# SAG-related sequence SRS33 (TGGT1_243790), Toxoplasma gondii

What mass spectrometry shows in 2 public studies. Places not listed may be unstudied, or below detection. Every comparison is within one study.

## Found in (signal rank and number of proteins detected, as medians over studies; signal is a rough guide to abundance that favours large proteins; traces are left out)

  tachyzoites [rank 3600 of 5300 (1 study)]

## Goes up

  Toxoplasma gondii tachyzoites (RH dKU80 background) complemented with TgPRO, grown in human fibroblasts and isolated; 1% oxygen vs 21% oxygen, in parasites with wild-type TgPRO: 1.8× (n=3)
  Toxoplasma gondii tachyzoites (RH dKU80 background) complemented with TgPRO, grown in human fibroblasts and isolated; 1% oxygen vs 21% oxygen, in parasites with RNA-binding-deficient TgPRO mutant: 1.5× (n=3)